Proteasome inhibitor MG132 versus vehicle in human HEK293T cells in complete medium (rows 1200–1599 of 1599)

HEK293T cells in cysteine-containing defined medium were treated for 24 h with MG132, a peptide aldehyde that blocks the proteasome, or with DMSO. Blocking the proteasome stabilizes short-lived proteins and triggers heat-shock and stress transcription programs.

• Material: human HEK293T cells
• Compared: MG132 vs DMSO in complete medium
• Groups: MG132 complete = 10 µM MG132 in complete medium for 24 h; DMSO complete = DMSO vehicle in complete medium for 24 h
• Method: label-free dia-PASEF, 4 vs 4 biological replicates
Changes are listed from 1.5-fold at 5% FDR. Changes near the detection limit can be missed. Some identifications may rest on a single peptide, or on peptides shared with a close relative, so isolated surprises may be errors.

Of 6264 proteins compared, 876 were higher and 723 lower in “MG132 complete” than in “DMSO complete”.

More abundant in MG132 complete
RAP2C: 1.8×, 4/4 agree; HDAC1: 1.8×, 4/4 agree; PSMC5: 1.8×, 4/4 agree; PSMC4: 1.8×, 4/4 agree; IFT46: 1.8×, 4/4 agree; SYF2: 1.8×, 4/4 agree; MIPOL1: 1.8×, 4/4 agree; BCORL1: 1.8×, 4/4 agree; CKAP2L: 1.8×, 4/4 agree; COPZ1: 1.8×, 4/4 agree; EIF3M: 1.8×, 4/4 agree; RBM19: 1.8×, 4/4 agree; AAMP: 1.8×, 4/4 agree; KNSTRN: 1.8×, 4/4 agree; RAP1B: 1.8×, 4/4 agree; TRMT61A: 1.8×, 4/4 agree; METAP2: 1.8×, 4/4 agree; ZNF746: 1.8×, 4/4 agree; ACSL3: 1.8×, 4/4 agree; STX3: 1.8×, 4/4 agree; FNDC3A: 1.8×, 4/4 agree; PSMG1: 1.8×, 4/4 agree; CAB39: 1.8×, 4/4 agree; UTP18: 1.8×, 4/4 agree; TXNRD1: 1.8×, 4/4 agree; HSPA5: 1.8×, 4/4 agree; PDRG1: 1.7×, 4/4 agree; SPRTN: 1.7×, 4/4 agree; RRAS2: 1.7×, 4/4 agree.
GALT: 1.7×, 4/4 agree; UBE2T: 1.7×, 4/4 agree; SF3B6: 1.7×, 4/4 agree; KPNA1: 1.7×, 4/4 agree; SEC61G: 1.7×, 4/4 agree; CEP295: 1.7×, 4/4 agree; PSTPIP2: 1.7×, 4/4 agree; COPE: 1.7×, 4/4 agree; CDCA7L: 1.7×, 4/4 agree; CCNH: 1.7×, 4/4 agree; NUP37: 1.7×, 4/4 agree; E2F6: 1.7×, 4/4 agree; ACO2: 1.7×, 4/4 agree; CBFA2T2: 1.7×, 4/4 agree; CEP162: 1.7×, 4/4 agree; ATP6V1D: 1.7×, 4/4 agree; BRAP: 1.7×, 4/4 agree; ENOPH1: 1.7×, 4/4 agree; MAGOHB: 1.7×, 4/4 agree; P4HA2: 1.7×, 4/4 agree; ANKRD11: 1.7×, 4/4 agree; TUBG1: 1.7×, 4/4 agree; ARL13B: 1.7×, 4/4 agree; WDR73: 1.7×, 4/4 agree; OCIAD1: 1.7×, 4/4 agree; SMARCD1: 1.7×, 4/4 agree; SEC62: 1.7×, 4/4 agree; ZNF711: 1.7×, 4/4 agree; CNOT1: 1.7×, 4/4 agree.
MSH2: 1.7×, 4/4 agree; PTP4A1: 1.7×, 4/4 agree; SLU7: 1.7×, 4/4 agree; EIF2B2: 1.7×, 4/4 agree; MCM4: 1.7×, 4/4 agree; TRO: 1.7×, 4/4 agree; COMMD4: 1.7×, 4/4 agree; HSPA8: 1.7×, 4/4 agree; NDEL1: 1.7×, 4/4 agree; MAGED2: 1.7×, 4/4 agree; TCHP: 1.7×, 4/4 agree; TTC33: 1.7×, 4/4 agree; ARF4: 1.7×, 4/4 agree; HMMR: 1.7×, 4/4 agree; RNF5: 1.7×, 4/4 agree; AATF: 1.7×, 4/4 agree; TRIM27: 1.7×, 4/4 agree; COMMD2: 1.7×, 4/4 agree; EFCAB2: 1.7×, 4/4 agree; TTLL4: 1.7×, 4/4 agree; RAB35: 1.7×, 4/4 agree; RAB8A: 1.7×, 4/4 agree; RAB1A: 1.7×, 4/4 agree; DHFR: 1.7×, 4/4 agree; SMARCC1: 1.7×, 4/4 agree; MAPK14: 1.7×, 4/4 agree; DUSP12: 1.7×, 4/4 agree; ZGRF1: 1.7×, 4/4 agree; NPLOC4: 1.7×, 4/4 agree.
TTC5: 1.7×, 4/4 agree; AHSA1: 1.7×, 4/4 agree; DNAJC3: 1.7×, 4/4 agree; GPBP1: 1.7×, 4/4 agree; SMG8: 1.7×, 4/4 agree; DHRS7: 1.7×, 4/4 agree; LAMB2: 1.7×, 4/4 agree; CDK5RAP3: 1.7×, 4/4 agree; TACC3: 1.7×, 4/4 agree; RAC3: 1.7×, 4/4 agree; EIF5: 1.7×, 4/4 agree; UBE2A: 1.7×, 4/4 agree; GKAP1: 1.7×, 4/4 agree; GPATCH2L: 1.7×, 4/4 agree; GTF3C1: 1.7×, 4/4 agree; PLPP3: 1.7×, 3/3 agree; BUB1B: 1.7×, 4/4 agree; KPNA4: 1.7×, 4/4 agree; RBAK: 1.7×, 4/4 agree; PLD3: 1.7×, 4/4 agree; TOMM20: 1.7×, 4/4 agree; HK1: 1.7×, 4/4 agree; EFTUD2: 1.7×, 4/4 agree; STXBP3: 1.6×, 4/4 agree; SOAT1: 1.6×, 4/4 agree; RNF20: 1.6×, 4/4 agree; RRN3: 1.6×, 4/4 agree; AURKB: 1.6×, 4/4 agree; USP15: 1.6×, 4/4 agree.
TCEAL8: 1.6×, 4/4 agree; COPB2: 1.6×, 4/4 agree; QTRT2: 1.6×, 4/4 agree; SLBP: 1.6×, 4/4 agree; KIDINS220: 1.6×, 4/4 agree; GTSE1: 1.6×, 4/4 agree; CHMP4C: 1.6×, 4/4 agree; ZNF507: 1.6×, 4/4 agree; MARCHF5: 1.6×, 4/4 agree; WDR74: 1.6×, 4/4 agree; GNB2: 1.6×, 4/4 agree; ATP6V1F: 1.6×, 4/4 agree; DNAJC21: 1.6×, 4/4 agree; GJA1: 1.6×, 4/4 agree; USP19: 1.6×, 4/4 agree; ZDBF2: 1.6×, 4/4 agree; IFTAP: 1.6×, 4/4 agree; MCM2: 1.6×, 4/4 agree; UBE2Z: 1.6×, 4/4 agree; MACO1: 1.6×, 4/4 agree; HYLS1: 1.6×, 4/4 agree; TWSG1: 1.6×, 4/4 agree; HLA-B: 1.6×, 4/4 agree; CPSF3: 1.6×, 4/4 agree; HELLS: 1.6×, 4/4 agree; NOSIP: 1.6×, 4/4 agree; COPS3: 1.6×, 4/4 agree; GNL3L: 1.6×, 4/4 agree; ERP44: 1.6×, 4/4 agree.
RRP1: 1.6×, 4/4 agree; WDR1: 1.6×, 4/4 agree; PTK2: 1.6×, 4/4 agree; PLAGL2: 1.6×, 4/4 agree; ARF6: 1.6×, 4/4 agree; CCDC82: 1.6×, 4/4 agree; CEP78: 1.6×, 4/4 agree; ZSCAN2: 1.6×, 4/4 agree; ATL3: 1.6×, 4/4 agree; TICRR: 1.6×, 4/4 agree; NUFIP1: 1.6×, 4/4 agree; CHURC1: 1.6×, 4/4 agree; NFKBIB: 1.6×, 4/4 agree; WDR83: 1.6×, 4/4 agree; HMG20B: 1.6×, 4/4 agree; ESCO2: 1.6×, 4/4 agree; YKT6: 1.6×, 4/4 agree; MCMBP: 1.6×, 4/4 agree; MED15: 1.6×, 4/4 agree; RESF1: 1.6×, 4/4 agree; SOX7: 1.6×, 4/4 agree; CEP85: 1.6×, 4/4 agree; SUPT16H: 1.6×, 4/4 agree; SIN3B: 1.6×, 4/4 agree; DCTN3: 1.6×, 4/4 agree; HSPB8: 1.6×, 4/4 agree; CCDC134: 1.6×, 4/4 agree; ABHD12: 1.6×, 4/4 agree; SAAL1: 1.6×, 4/4 agree.
SAR1A: 1.6×, 4/4 agree; PDCD2: 1.6×, 4/4 agree; BCAR1: 1.6×, 4/4 agree; KIF18B: 1.6×, 4/4 agree; GNL2: 1.6×, 4/4 agree; CNP: 1.6×, 4/4 agree; RGCC: 1.6×, 4/4 agree; OTULIN: 1.6×, 4/4 agree; SMARCD2: 1.6×, 4/4 agree; PPM1E: 1.6×, 4/4 agree; LIN52: 1.6×, 4/4 agree; CDCA3: 1.6×, 4/4 agree; RAB14: 1.6×, 4/4 agree; BTRC: 1.6×, 4/4 agree; CCDC47: 1.6×, 4/4 agree; ACTA1: 1.6×, 4/4 agree; PUF60: 1.6×, 4/4 agree; EIF3I: 1.6×, 4/4 agree; OTUD5: 1.6×, 4/4 agree; AFF3: 1.6×, 4/4 agree; CDCA2: 1.6×, 4/4 agree; NPAT: 1.6×, 4/4 agree; PSMC1: 1.6×, 4/4 agree; ARID4B: 1.6×, 4/4 agree; PWWP3A: 1.6×, 4/4 agree; POP7: 1.6×, 4/4 agree; PDZD11: 1.6×, 4/4 agree; TOP2A: 1.6×, 4/4 agree; MAF1: 1.6×, 4/4 agree.
FRS2: 1.6×, 4/4 agree; RPA1: 1.6×, 4/4 agree; PSMD11: 1.6×, 4/4 agree; FOXC1: 1.6×, 4/4 agree; DCTN4: 1.6×, 4/4 agree; CEBPA: 1.6×, 4/4 agree; AMMECR1L: 1.6×, 4/4 agree; MED12: 1.6×, 4/4 agree; LARP4: 1.6×, 4/4 agree; ZCCHC17: 1.6×, 4/4 agree; CCT6A: 1.6×, 4/4 agree; FOSB: 1.5×, 4/4 agree; TCP1: 1.5×, 4/4 agree; USP9X: 1.5×, 4/4 agree; MAP2K1: 1.5×, 4/4 agree; PELO: 1.5×, 4/4 agree; ERI1: 1.5×, 4/4 agree; CEP290: 1.5×, 4/4 agree; NSA2: 1.5×, 4/4 agree; EZH2: 1.5×, 4/4 agree; RPAP2: 1.5×, 4/4 agree; UBE2D3/UBE2D2: 1.5×, 4/4 agree; CINP: 1.5×, 4/4 agree; METTL5: 1.5×, 4/4 agree; PPM1D: 1.5×, 4/4 agree; LRPAP1: 1.5×, 4/4 agree; ARF1: 1.5×, 4/4 agree; SAE1: 1.5×, 4/4 agree; CIR1: 1.5×, 4/4 agree.
CENPT: 1.5×, 4/4 agree; ZC4H2: 1.5×, 4/4 agree; GABARAPL2: 1.5×, 4/4 agree; COPS4: 1.5×, 4/4 agree; HSP90B1: 1.5×, 4/4 agree; WDR26: 1.5×, 4/4 agree; RNASEH2A: 1.5×, 4/4 agree; AAGAB: 1.5×, 4/4 agree; UTP14C: 1.5×, 4/4 agree; SERPINH1: 1.5×, 4/4 agree; HAUS3: 1.5×, 4/4 agree; NRBP1: 1.5×, 4/4 agree; NKX2-5: 1.5×, 4/4 agree; CEP55: 1.5×, 4/4 agree; COPS7B: 1.5×, 4/4 agree; SPECC1L: 1.5×, 4/4 agree; MCM3: 1.5×, 4/4 agree; ACBD6: 1.5×, 4/4 agree; CCDC8: 1.5×, 4/4 agree; PSMD1: 1.5×, 4/4 agree; ZBTB1: 1.5×, 4/4 agree; OGT: 1.5×, 4/4 agree; H2BC26: 1.5×, 4/4 agree; SRP54: 1.5×, 4/4 agree; RAD21: 1.5×, 4/4 agree; POLR3A: 1.5×, 4/4 agree; INO80E: 1.5×, 4/4 agree; TRIM37: 1.5×, 4/4 agree; DNAJB11: 1.5×, 4/4 agree.
MPZL1: 1.5×, 4/4 agree.

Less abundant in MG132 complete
GLI2: 1.6×, 4/4 agree; UBAP2L: 1.6×, 4/4 agree; NUCB2: 1.6×, 4/4 agree; C1orf122: 1.6×, 4/4 agree; CTCF: 1.6×, 4/4 agree; CZIB: 1.6×, 4/4 agree; CIAPIN1: 1.6×, 4/4 agree; RAVER1: 1.6×, 4/4 agree; PALM: 1.6×, 4/4 agree; NEXN: 1.6×, 4/4 agree; NDUFS4: 1.6×, 4/4 agree.
CCDC85C: 1.6×, 4/4 agree; RFXAP: 1.6×, 4/4 agree; HDGFL3: 1.6×, 4/4 agree; EPB41L5: 1.6×, 4/4 agree; AK9: 1.6×, 3/3 agree; CRTC3: 1.6×, 4/4 agree; PHF12: 1.6×, 4/4 agree; SYNC: 1.6×, 4/4 agree; PPIF: 1.6×, 4/4 agree; SOS1: 1.6×, 4/4 agree; PCBD2: 1.6×, 4/4 agree.
SALL2: 1.6×, 4/4 agree; KDM3B: 1.6×, 4/4 agree; OPTN: 1.6×, 4/4 agree; GNL1: 1.6×, 4/4 agree; C1QBP: 1.6×, 4/4 agree; KRI1: 1.6×, 4/4 agree; SENP1: 1.6×, 4/4 agree; HMGB3: 1.6×, 4/4 agree; PTMA: 1.6×, 4/4 agree; UCHL1: 1.6×, 4/4 agree; EWSR1: 1.6×, 4/4 agree.
DUS1L: 1.6×, 4/4 agree; HOXB9: 1.6×, 4/4 agree; LSM7: 1.6×, 4/4 agree; FHOD1: 1.6×, 4/4 agree; EDARADD: 1.6×, 4/4 agree; PHACTR2: 1.6×, 4/4 agree; RABEP1: 1.6×, 4/4 agree; BUD13: 1.6×, 4/4 agree; TNIP1: 1.6×, 4/4 agree; PKIG: 1.6×, 4/4 agree; PDAP1: 1.6×, 4/4 agree.
GPHN: 1.6×, 4/4 agree; JPT1: 1.6×, 4/4 agree; PPP1R12C: 1.5×, 4/4 agree; ZFP64: 1.5×, 4/4 agree; LSM14B: 1.5×, 4/4 agree; SUGP2: 1.5×, 4/4 agree; MIX23: 1.5×, 4/4 agree; PARK7: 1.5×, 4/4 agree; MBD2: 1.5×, 4/4 agree; IQSEC1: 1.5×, 4/4 agree; TPI1: 1.5×, 4/4 agree.
LEMD3: 1.5×, 4/4 agree; PIN1: 1.5×, 4/4 agree; INSR: 1.5×, 4/4 agree; WIPF3: 1.5×, 4/4 agree; NDUFA8: 1.5×, 4/4 agree; BAD: 1.5×, 4/4 agree; BOD1L1: 1.5×, 4/4 agree; ATXN7L3B: 1.5×, 4/4 agree; BAG4: 1.5×, 4/4 agree; STK39: 1.5×, 4/4 agree; ARPC1A: 1.5×, 4/4 agree.
TXNDC12: 1.5×, 4/4 agree; CNPY2: 1.5×, 4/4 agree; MAPRE3: 1.5×, 4/4 agree; RSBN1L: 1.5×, 4/4 agree; RCN2: 1.5×, 4/4 agree; CNBP: 1.5×, 4/4 agree; NOL3: 1.5×, 4/4 agree; MANF: 1.5×, 4/4 agree; FUBP1: 1.5×, 4/4 agree; MRPS12: 1.5×, 4/4 agree; OTUD4: 1.5×, 4/4 agree.
ZCCHC8: 1.5×, 4/4 agree; SPATS2: 1.5×, 4/4 agree; SOX5: 1.5×, 4/4 agree; MRPS18A: 1.5×, 4/4 agree; LEMD2: 1.5×, 4/4 agree; DNASE2: 1.5×, 4/4 agree; SOX6: 1.5×, 4/4 agree; PSME1: 1.5×, 4/4 agree; UCHL3: 1.5×, 4/4 agree; ERCC6L: 1.5×, 4/4 agree; MLXIP: 1.5×, 4/4 agree.
PDS5A: 1.5×, 4/4 agree; CCDC92: 1.5×, 4/4 agree; ZNF691: 1.5×, 4/4 agree; GINS3: 1.5×, 4/4 agree; PURB: 1.5×, 4/4 agree; COIL: 1.5×, 4/4 agree; FNBP4: 1.5×, 4/4 agree; SENP7: 1.5×, 4/4 agree; NDUFAF2: 1.5×, 4/4 agree; COBLL1: 1.5×, 4/4 agree; USP25: 1.5×, 4/4 agree.
HINT1: 1.5×, 4/4 agree; NES: 1.5×, 4/4 agree; PTK7: 1.5×, 4/4 agree; PDHX: 1.5×, 4/4 agree; RPL23: 1.5×, 4/4 agree; TAF2: 1.5×, 4/4 agree; EHMT2: 1.5×, 4/4 agree; ANAPC13: 1.5×, 4/4 agree; USP34: 1.5×, 4/4 agree; ACP1: 1.5×, 4/4 agree; SIN3A: 1.5×, 4/4 agree.
UMAD1: 1.5×, 4/4 agree; PKP4: 1.5×, 4/4 agree; UIMC1: 1.5×, 4/4 agree; PROSER1: 1.5×, 4/4 agree; PSMB7: 1.5×, 4/4 agree; SNX21: 1.5×, 4/4 agree; EYA3: 1.5×, 4/4 agree; USP54: 1.5×, 4/4 agree; CDPF1: 1.5×, 4/4 agree; FAM184A: 1.5×, 4/4 agree; TFDP1: 1.5×, 4/4 agree.
MYL6B: 1.5×, 4/4 agree; MAP7D2: 1.5×, 4/4 agree; ING2: 1.5×, 4/4 agree; ARFGAP3: 1.5×, 4/4 agree; SET: 1.5×, 4/4 agree; CALM1/CALM2/CALM3: 1.5×, 4/4 agree; TRMT1L: 1.5×, 4/4 agree; MBNL3: 1.5×, 4/4 agree; CNPY4: 1.5×, 4/4 agree; PSMF1: 1.5×, 4/4 agree; INIP: 1.5×, 4/4 agree.
HMGA1: 1.5×, 4/4 agree; SRRM2: 1.5×, 4/4 agree; RPS15: 1.5×, 4/4 agree; PYCR2: 1.5×, 4/4 agree; RING1: 1.5×, 4/4 agree; TCOF1: 1.5×, 4/4 agree.